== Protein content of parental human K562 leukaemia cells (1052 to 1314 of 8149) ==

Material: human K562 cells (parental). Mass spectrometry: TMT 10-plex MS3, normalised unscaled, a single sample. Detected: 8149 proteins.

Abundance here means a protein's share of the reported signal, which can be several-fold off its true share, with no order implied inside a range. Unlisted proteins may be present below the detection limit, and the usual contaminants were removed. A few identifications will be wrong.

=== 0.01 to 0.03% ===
AARS2
ABCF3
ABL1
ACAT2
ACTR2
ACTR3
ADD2
ADNP
ADSS
AGK
AK3
ALDH1B1
AMPD2
ANAPC7
ANP32E
ANXA6
ANXA7
AP1G1
APIP
AQR
ARFGAP2
ARHGAP18
ARHGDIA
ATAD2
ATL3
ATP2A3
ATXN2
BAG2
BAG6
BLVRA
BRAP
BUB1B
BYSL
C21orf59
CAVIN1
CAVIN2
CCDC47
CDC27
CDC73
CDK11B
CDV3
CHD7
CMTR1
COL4A3BP
CPSF1
CPSF2
CPSF6
CSK
CTH
CTR9
CYFIP2
DAP3
DARS2
DBN1
DDOST
DDX24
DDX27
DHX36
DHX8
DLGAP5
DNAAF5
DNAJB11
DNAJC11
DNAJC13
DOCK2
DYNLL1
ECI2
EDF1
EEF1E1
EIF2B3
EIF4H
EPPK1
ERP29
ERP44
ESD
EXOC1
FAM114A2
FAM49B
FDXR
FP565260.2
FTL
FTSJ3
FUBP3
GAGE13
GALE
GALM
GGCT
GNL3
GNPDA1
GPKOW
GRB2
GRPEL1
H2BFS
HEXB
HGS
HMGCS1
HMOX2
HNRNPA0
HNRNPA1P48
HNRNPH2
HP1BP3
HSDL2
IDH3A
IGF2BP2
INPPL1
IPO4
ITPR3
KMT2A
KPNA2
KPNA6
LARP4B
LAS1L
LRRC40
LTA4H
MAD1L1
MAGEB1
MAP2K2
MCCC2
METAP2
MGEA5
MPHOSPH10
MRTO4
MYL12A
MYO1D
MYO9B
NAPG
NBN
NCAPH
NDUFS2
NEMF
NMD3
NOC3L
NOL10
NOL8
NSDHL
NUDCD1
NUF2
NUP188
NUP50
NUP54
NUP85
OPLAH
P4HA1
PAFAH1B1
PAK1IP1
PARN
PCBP1
PCNT
PDAP1
PDHA1
PDHB
PDHX
PDLIM1
PEBP1
PES1
PLAA
PLOD1
PLOD3
PMPCB
POLA1
POLE
POLR1A
POP1
POR
PPIE
PPIF
PPIH
PPIL2
PPP2CB
PRKACA
PRPF4
PSMB7
PSMD7
PSPC1
PUM3
PYGB
RAB14
RAB2A
RAP1A
RAP1GDS1
RB1
RBBP7
RBM12
RBM15
RBM27
RFC2
RNF20
RPL12
RPL13A
RPL15
RPL18A
RPL27
RPL28
RPL34
RPL35
RPN2
RPS24
RPS25
RRP1
SACM1L
SAFB2
SAMM50
SARNP
SCP2
SCRIB
SDF4
SEC16A
SEC22B
SEC23B
SGTA
SMARCE1
SMC6
SMG1
SNAP23
SNCG
SNX1
SNX5
SNX6
SNX9
SPAG5
SPTB
SREK1
SRSF9
STK26
STOML2
STRBP
STUB1
SUGP2
SUPV3L1
SYNE2
TBL1XR1
TBRG4
TIMM50
TMOD3
TOR1AIP1
TPD52L2
TPM4
TRIP12
TRMT1L
TSR1
TXLNA
TXNL1
UBE2O
UNC13D
UROD
USP10
UTP15
UTP4
UTP6
UTRN
WAPL
WASHC4
WDR43
WDR44
XAB2
YES1
YME1L1
YTHDC2
YTHDF2
YWHAB
ZC3HC1
ZNF609
ZW10